Mouse gastruloids at 72 h versus the starting embryonic stem cells: protein changes [1-226 of 907]

Mouse embryonic stem cells were aggregated in serum-free NDiff227 medium to form gastruloids, which model the onset of gastrulation and germ-layer formation. Between 48 and 72 h the aggregates received the Wnt activator CHIR99021, which induces a primitive-streak-like program. The reference is the ES cells before aggregation, grown on gelatin in serum with LIF.

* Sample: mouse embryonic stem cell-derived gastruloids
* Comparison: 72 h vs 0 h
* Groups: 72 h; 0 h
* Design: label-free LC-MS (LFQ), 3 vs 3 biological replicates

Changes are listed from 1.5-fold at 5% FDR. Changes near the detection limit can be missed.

Of 5234 proteins compared, 396 were higher and 511 lower in “72 h” than in “0 h”.

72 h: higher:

| gene | protein | fold change | replicates agreeing |
| --- | --- | --- | --- |
| Lhpp | Phospholysine phosphohistidine inorganic pyrophosphate phosphatase | 15-fold | 3/3 |
| Rbp1 | Retinol-binding protein 1 | 8-fold | 3/3 |
| Vil1 | Villin-1 | 7-fold | 3/3 |
| Nsd2 | Histone-lysine N-methyltransferase NSD2 | 7-fold | 3/3 |
| Vrtn | Vertnin | 6.2-fold | 3/3 |
| Mrc2 | C-type mannose receptor 2 | 5.8-fold | 3/3 |
| Sort1 | Sortilin | 5.7-fold | 3/3 |
| Rbmx | RNA-binding motif protein, X chromosome | 5.4-fold | 3/3 |
| Znf22 | Zinc finger protein 22 | 4.5-fold | 2/2 |
| Oat | Ornithine aminotransferase, mitochondrial | 4.3-fold | 3/3 |
| Pim2 | Serine/threonine-protein kinase pim-2 | 4-fold | 3/3 |
| Zic2 | Zinc finger protein ZIC 2 | 3.9-fold | 3/3 |
| Ptbp2 | Polypyrimidine tract-binding protein 2 | 3.8-fold | 3/3 |
| Smad1 | Mothers against decapentaplegic homolog 1 | 3.8-fold | 3/3 |
| Pomp | Proteasome maturation protein | 3.6-fold | 3/3 |
| Lrp1 | Prolow-density lipoprotein receptor-related protein 1 | 3.6-fold | 3/3 |
| Ror2 | Tyrosine-protein kinase transmembrane receptor ROR2 | 3.5-fold | 3/3 |
| Msi1 | RNA-binding protein Musashi homolog 1 | 3.4-fold | 3/3 |
| Dpysl4 | Dihydropyrimidinase-related protein 4 | 3.3-fold | 3/3 |
| Prom1 | Prominin-1 | 3.3-fold | 3/3 |
| Hmgn2 | Non-histone chromosomal protein HMG-17 | 3.2-fold | 3/3 |
| Hmgb3 | High mobility group protein B3 | 3.2-fold | 3/3 |
| Cbx2 | Chromobox protein homolog 2 | 3.2-fold | 3/3 |
| Rpl37 | Large ribosomal subunit protein eL37 | 3.1-fold | 3/3 |
| Crabp2 | Cellular retinoic acid-binding protein 2 | 3.1-fold | 3/3 |
| Arid1b | AT-rich interactive domain-containing protein 1B | 3-fold | 3/3 |
| Poglut3 | Protein O-glucosyltransferase 3 | 2.9-fold | 3/3 |
| Hmgcr | 3-hydroxy-3-methylglutaryl-coenzyme A reductase | 2.9-fold | 3/3 |
| Ncam1 | Neural cell adhesion molecule 1 | 2.9-fold | 3/3 |
| Ppt1 | Palmitoyl-protein thioesterase 1 | 2.9-fold | 3/3 |
| Scd2/Scd3 | Stearoyl-CoA desaturase 2 | 2.8-fold | 3/3 |
| Akr1e2 | 1,5-anhydro-D-fructose reductase | 2.8-fold | 3/3 |
| Fgfr1 | Fibroblast growth factor receptor 1 | 2.8-fold | 3/3 |
| Vezf1 | Vascular endothelial zinc finger 1 | 2.8-fold | 3/3 |
| Dapk1 | Death-associated protein kinase 1 | 2.8-fold | 3/3 |
| Dnajc24 | DnaJ homolog subfamily C member 24 | 2.8-fold | 3/3 |
| Usp3 | Ubiquitin carboxyl-terminal hydrolase 3 | 2.8-fold | 3/3 |
| Ca3 | Carbonic anhydrase 3 | 2.7-fold | 3/3 |
| Dhdh | Trans-1,2-dihydrobenzene-1,2-diol dehydrogenase | 2.7-fold | 3/3 |
| Celf2 | CUGBP Elav-like family member 2 | 2.7-fold | 3/3 |
| Rbm3 | RNA-binding protein 3 | 2.6-fold | 3/3 |
| Cyp51a1 | Lanosterol 14-alpha demethylase | 2.6-fold | 3/3 |
| Fads2 | Acyl-CoA 6-desaturase | 2.6-fold | 3/3 |
| Sh3bgrl | Adapter Sh3bgrl | 2.6-fold | 3/3 |
| 2410002F23Rik | RIKEN cDNA 2410002F23 gene | 2.6-fold | 3/3 |
| Arid3b | AT-rich interactive domain-containing protein 3B | 2.6-fold | 3/3 |
| Slc39a10 | Zinc transporter ZIP10 | 2.5-fold | 3/3 |
| Epdr1 | Mammalian ependymin-related protein 1 | 2.5-fold | 3/3 |
| Acp2 | Lysosomal acid phosphatase | 2.5-fold | 3/3 |
| Tpp1 | Tripeptidyl-peptidase 1 | 2.5-fold | 3/3 |
| Zcchc3 | Zinc finger CCHC domain-containing protein 3 | 2.5-fold | 3/3 |
| Selenos | Selenoprotein S | 2.5-fold | 3/3 |
| Npc2 | NPC intracellular cholesterol transporter 2 | 2.5-fold | 3/3 |
| Gpt2 | Alanine aminotransferase 2 | 2.5-fold | 3/3 |
| Dnmt3b | DNA (cytosine-5)-methyltransferase 3B | 2.5-fold | 3/3 |
| Acat2 | Acetyl-CoA acetyltransferase, cytosolic | 2.5-fold | 3/3 |
| Gdap1l1 | Ganglioside-induced differentiation-associated protein 1-like 1 | 2.5-fold | 3/3 |
| Utp14b | U3 small nucleolar RNA-associated protein 14 homolog B | 2.5-fold | 3/3 |
| Odc1 | Ornithine decarboxylase | 2.4-fold | 3/3 |
| H2bu2/H2bc26/H2bc21 | H2B.U histone 2 | 2.4-fold | 3/3 |
| Arxes2/Arxes1 | Adipocyte-related X-chromosome expressed sequence 2 | 2.4-fold | 3/3 |
| Dpysl2 | Dihydropyrimidinase-related protein 2 | 2.4-fold | 3/3 |
| Smarca1 | SWI/SNF-related matrix-associated actin-dependent regulator of chromatin subfamily A member 1 | 2.4-fold | 3/3 |
| Pck2 | Phosphoenolpyruvate carboxykinase [GTP], mitochondrial | 2.4-fold | 3/3 |
| Gusb | Beta-glucuronidase | 2.3-fold | 3/3 |
| Crmp1 | Dihydropyrimidinase-related protein 1 | 2.3-fold | 3/3 |
| Selenoh | Selenoprotein H | 2.3-fold | 3/3 |
| Ankrd10 | Ankyrin repeat domain-containing protein 10 | 2.3-fold | 2/2 |
| Epb41l3 | Band 4.1-like protein 3 | 2.3-fold | 3/3 |
| Nudt21 | Cleavage and polyadenylation specificity factor subunit 5 | 2.3-fold | 3/3 |
| Fads1 | Acyl-CoA (8-3)-desaturase | 2.3-fold | 3/3 |
| Mex3a | Mex3 RNA binding family member A | 2.2-fold | 3/3 |
| Snrpf | Small nuclear ribonucleoprotein F | 2.2-fold | 3/3 |
| Macroh2a2 | Core histone macro-H2A.2 | 2.2-fold | 3/3 |
| Clip1 | CAP-Gly domain-containing linker protein 1 | 2.2-fold | 3/3 |
| Fau | Ubiquitin-like FUBI-ribosomal protein eS30 fusion protein | 2.2-fold | 3/3 |
| Rbm4 | RNA-binding protein 4 | 2.1-fold | 3/3 |
| Pgap1 | GPI inositol-deacylase | 2.1-fold | 3/3 |
| R3hcc1 | R3H and coiled-coil domain-containing protein 1 | 2.1-fold | 3/3 |
| Emc6 | ER membrane protein complex subunit 6 | 2.1-fold | 2/2 |
| Kat14 | Cysteine-rich protein 2-binding protein | 2.1-fold | 3/3 |
| Znf280c | Zinc finger protein 280C | 2.1-fold | 3/3 |
| Kti12 | Protein KTI12 homolog | 2.1-fold | 3/3 |
| Asf1a | Histone chaperone ASF1A | 2.1-fold | 3/3 |
| Sh3kbp1 | SH3 domain-containing kinase-binding protein 1 | 2.1-fold | 3/3 |
| Lamp1 | Lysosome-associated membrane glycoprotein 1 | 2.1-fold | 3/3 |

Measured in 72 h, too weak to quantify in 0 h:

| gene | name | replicates detected |
| --- | --- | --- |
| Spata13 | Spermatogenesis-associated protein 13 | 3/3 |
| Frem2 | FRAS1-related extracellular matrix protein 2 | 3/3 |
| Prtg | Protogenin | 3/3 |
| Fst | Follistatin | 3/3 |
| Mixl1 | Homeobox protein MIXL1 | 3/3 |
| Lef1 | Lymphoid enhancer-binding factor 1 | 3/3 |
| Fabp7 | Fatty acid-binding protein, brain | 3/3 |
| Gpc1 | Glypican-1 | 3/3 |
| Hemk2 | Methyltransferase HEMK2 | 3/3 |
| Cntfr | Ciliary neurotrophic factor receptor subunit alpha | 3/3 |
| Sall3 | Sal-like protein 3 | 3/3 |
| Mcc | Mutated in colorectal cancers | 3/3 |
| Tbxt | T-box transcription factor T | 3/3 |
| Dipk2a | Divergent protein kinase domain 2A | 3/3 |
| Efnb1 | Ephrin-B1 | 3/3 |
| Cdx2 | Homeobox protein CDX-2 | 3/3 |
| Pcdh1 | Protocadherin 1 | 3/3 |
| Pbx1 | Pre-B-cell leukemia transcription factor 1 | 3/3 |
| Eomes | Eomesodermin homolog | 3/3 |
| Pfn2 | Profilin-2 | 3/3 |
| Cdh2 | Cadherin-2 | 3/3 |
| Ror1 | Inactive tyrosine-protein kinase transmembrane receptor ROR1 | 3/3 |

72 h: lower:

| gene | description | fold change | replicates agreeing |
| --- | --- | --- | --- |
| Ahnak | AHNAK nucleoprotein | 620-fold | 2/2 |
| Tagln | Transgelin | 96-fold | 3/3 |
| Gbp1 | Guanylate-binding protein 1 | 47-fold | 3/3 |
| Sfn | 14-3-3 protein sigma | 31-fold | 3/3 |
| Itga3 | Integrin alpha-3 | 27-fold | 3/3 |
| Gbp2 | Guanylate-binding protein 2 | 25-fold | 3/3 |
| Gbp3 | Guanylate-binding protein 3 | 25-fold | 2/2 |
| Lmna | Prelamin-A/C | 20-fold | 3/3 |
| Krt8 | Keratin, type II cytoskeletal 8 | 18-fold | 3/3 |
| Krt18 | Keratin, type I cytoskeletal 18 | 17-fold | 3/3 |
| Hspb1 | Heat shock protein beta-1 | 14-fold | 3/3 |
| Zfp57 | Zinc finger protein 57 | 13-fold | 3/3 |
| Llgl2 | LLGL scribble cell polarity complex component 2 | 13-fold | 3/3 |
| Gsn | Gelsolin | 11-fold | 3/3 |
| Anxa2 | Annexin A2 | 9.6-fold | 3/3 |
| Map7 | Ensconsin | 9.6-fold | 3/3 |
| Pyst3 | Dual specificity protein phosphatase | 9.5-fold | 2/2 |
| Mcam | Cell surface glycoprotein MUC18 | 9.4-fold | 3/3 |
| Slc2a3 | Solute carrier family 2, facilitated glucose transporter member 3 | 9.1-fold | 3/3 |
| Krt19 | Keratin, type I cytoskeletal 19 | 8.6-fold | 3/3 |
| Tpm1 | Tropomyosin 1, alpha | 8-fold | 3/3 |
| Myo18a | Unconventional myosin-XVIIIa | 7.3-fold | 3/3 |
| Peg10 | Retrotransposon-derived protein PEG10 | 7.1-fold | 3/3 |
| Flot1 | Flotillin-1 | 6.8-fold | 2/2 |
| Fabp3 | Fatty acid-binding protein, heart | 6.7-fold | 3/3 |
| Lrp2 | Low-density lipoprotein receptor-related protein 2 | 6.5-fold | 3/3 |
| Csrp1 | Cysteine and glycine-rich protein 1 | 6.4-fold | 3/3 |
| Myo1c | Unconventional myosin-Ic | 6.3-fold | 3/3 |
| Flnb | Filamin-B | 6.1-fold | 3/3 |
| Pfkp | ATP-dependent 6-phosphofructokinase, platelet type | 6.1-fold | 3/3 |
| Dppa4 | Developmental pluripotency-associated protein 4 | 6-fold | 3/3 |
| Mvp | Major vault protein | 5.9-fold | 3/3 |
| Anxa3 | Annexin A3 | 5.8-fold | 3/3 |
| Sgo2a | Shugoshin 2A | 5.7-fold | 3/3 |
| Hspg2 | Basement membrane-specific heparan sulfate proteoglycan core protein | 5.7-fold | 3/3 |
| Pawr | PRKC apoptosis WT1 regulator protein | 5.6-fold | 3/3 |
| Gcna | Germ cell nuclear acidic protein | 5.5-fold | 3/3 |
| Oas1a | 2'-5'-oligoadenylate synthase 1A | 5.2-fold | 2/2 |
| Anln | Anillin | 5-fold | 3/3 |
| Ifitm3 | Interferon-induced transmembrane protein 3 | 5-fold | 3/3 |
| Eps8l2 | Epidermal growth factor receptor kinase substrate 8-like protein 2 | 4.8-fold | 2/2 |
| Tuba3a | Tubulin alpha-3 chain | 4.7-fold | 3/3 |
| Baz1a | Bromodomain adjacent to zinc finger domain protein 1A | 4.7-fold | 3/3 |
| Tst | Thiosulfate sulfurtransferase | 4.6-fold | 3/3 |
| Sparc | SPARC | 4.6-fold | 2/2 |
| Klhl13 | Kelch-like protein 13 | 4.5-fold | 3/3 |
| Ckb | Creatine kinase B-type | 4.5-fold | 3/3 |
| Parp9 | Protein mono-ADP-ribosyltransferase PARP9 | 4.5-fold | 3/3 |
| Psmb8 | Proteasome subunit beta type-8 | 4.4-fold | 2/2 |
| Irgm1 | Interferon-gamma-inducible GTPase Ifggd3 protein | 4.3-fold | 2/2 |
| Npl | N-acetylneuraminate lyase | 4.3-fold | 3/3 |
| Nfatc2ip | NFATC2-interacting protein | 4.3-fold | 3/3 |
| Mov10 | Putative helicase MOV-10 | 4.3-fold | 3/3 |
| Dsg2 | Desmoglein-2 | 4.1-fold | 3/3 |
| Ephx1 | Epoxide hydrolase 1 | 4.1-fold | 3/3 |
| Ajuba | LIM domain-containing protein ajuba | 4.1-fold | 3/3 |
| Stat3 | Signal transducer and activator of transcription 3 | 4.1-fold | 3/3 |
| Cald1 | Caldesmon 1 | 4-fold | 3/3 |
| Lasp1 | LIM and SH3 domain protein 1 | 4-fold | 3/3 |
| Ak4 | Adenylate kinase 4, mitochondrial | 4-fold | 3/3 |
| Cep55 | Centrosomal protein of 55 kDa | 3.9-fold | 3/3 |
| Wdtc1 | WD and tetratricopeptide repeats protein 1 | 3.8-fold | 3/3 |
| Pkp2 | Plakophilin-2 | 3.8-fold | 3/3 |
| S100a11 | Protein S100-A11 | 3.8-fold | 3/3 |
| Cnn2 | Calponin-2 | 3.7-fold | 3/3 |
| Septin1 | Septin-1 | 3.7-fold | 2/2 |
| Ptk2b | Protein-tyrosine kinase 2-beta | 3.7-fold | 3/3 |
| Cgn | Cingulin | 3.6-fold | 3/3 |
| Hspa1a/Hspa1b | Heat shock 70 kDa protein 1A | 3.6-fold | 3/3 |
| Upp1 | Uridine phosphorylase 1 | 3.6-fold | 3/3 |
| Lama1 | Laminin subunit alpha-1 | 3.6-fold | 3/3 |
| Anxa5 | Annexin A5 | 3.6-fold | 3/3 |
| Egfr | Epidermal growth factor receptor | 3.6-fold | 3/3 |
| Plec | Plectin | 3.5-fold | 3/3 |
| Eif4a2 | Eukaryotic initiation factor 4A-II | 3.5-fold | 3/3 |
| Sox2 | Transcription factor SOX-2 | 3.5-fold | 3/3 |
| Klhl22 | Kelch-like protein 22 | 3.5-fold | 3/3 |
| Cd9 | CD9 antigen | 3.4-fold | 2/2 |
| Jup | Junction plakoglobin | 3.4-fold | 3/3 |
| Dnmt3l | DNA (cytosine-5)-methyltransferase 3-like | 3.4-fold | 3/3 |
| Rex2 | Reduced expression 2 | 3.3-fold | 3/3 |
| Myadm | Myeloid-associated differentiation marker | 3.3-fold | 3/3 |
| Csrp2 | Cysteine and glycine-rich protein 2 | 3.3-fold | 3/3 |
| Pls1 | Plastin-1 | 3.2-fold | 3/3 |
| Ass1 | Argininosuccinate synthase | 3.2-fold | 3/3 |
| Rbpj | Recombining binding protein suppressor of hairless | 3.1-fold | 3/3 |
| Cltb | Clathrin light chain B | 3.1-fold | 3/3 |

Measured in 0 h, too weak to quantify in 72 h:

| gene | protein | replicates detected |
| --- | --- | --- |
| Anxa1 | Annexin A1 | 3/3 |
| Bcam | Basal cell adhesion molecule | 3/3 |
| Myof | Myoferlin | 3/3 |
| Ctnna2 | Catenin alpha-2 | 3/3 |
| Krt7 | Keratin, type II cytoskeletal 7 | 3/3 |
| Dgka | Diacylglycerol kinase alpha | 3/3 |
| AU018091 | Expressed sequence AU018091 | 3/3 |
| Smtnl2 | Smoothelin-like protein 2 | 3/3 |
| Smtn | Smoothelin | 3/3 |
| Fbp2 | Fructose-1,6-bisphosphatase isozyme 2 | 3/3 |
| S100a10 | Protein S100-A10 | 3/3 |
| Slc38a4 | Sodium-coupled neutral amino acid transporter 4 | 3/3 |
| Gpa33 | Cell surface A33 antigen | 3/3 |
| Pakap | PALM2-AKAP2 fusion protein | 3/3 |
| Klf5 | Krueppel-like factor 5 | 3/3 |
| Lcp1 | Plastin-2 | 3/3 |
| Ifi35 | Interferon-induced 35 kDa protein homolog | 3/3 |
| Parp14 | Protein mono-ADP-ribosyltransferase PARP14 | 3/3 |
| Gbp7 | Guanylate-binding protein 7 | 3/3 |
| Slc6a6 | Sodium- and chloride-dependent taurine transporter | 3/3 |
| Maob | Amine oxidase [flavin-containing] B | 3/3 |
| Triml2 | TU4 isoform A | 3/3 |
| Dppa2 | Developmental pluripotency-associated protein 2 | 3/3 |
| Rras | Ras-related protein R-Ras | 3/3 |
| Map6 | Microtubule-associated protein 6 | 3/3 |
| Cldn4 | Claudin-4 | 3/3 |
| Kit | Mast/stem cell growth factor receptor Kit | 3/3 |
| Khdc3 | KH domain-containing protein 3 | 3/3 |
| Nrk | Nik-related protein kinase | 3/3 |
| Cd109 | CD109 antigen | 3/3 |
| Mis18bp1 | Mis18-binding protein 1 | 3/3 |

Primitive streak and early mesendoderm regulators, including Tbxt (Brachyury), Mixl1, Eomes, Lef1 and follistatin, were detected only in the 72 h aggregates. Pluripotency-associated Zfp57 and epithelial keratins fall strongly. Part of the difference may reflect the move from serum with LIF to serum-free medium, as well as developmental progression.